JEQ12_001018 (Uncharacterized protein), Ovis aries [A0A836APE8]

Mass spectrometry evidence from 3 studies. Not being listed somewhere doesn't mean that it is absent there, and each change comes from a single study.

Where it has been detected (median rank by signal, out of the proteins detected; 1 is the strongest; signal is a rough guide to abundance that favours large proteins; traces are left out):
• sperm  #140 of 580 (1 study)
• liver  #1600 of 4800 (1 study)

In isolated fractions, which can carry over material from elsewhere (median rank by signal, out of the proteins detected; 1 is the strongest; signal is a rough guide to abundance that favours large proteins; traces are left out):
• amniotic epithelial cells, culture medium  #450 of 2400 (1 study)
• amniotic epithelial cells, microvesicle-depleted culture medium  #540 of 2100 (1 study)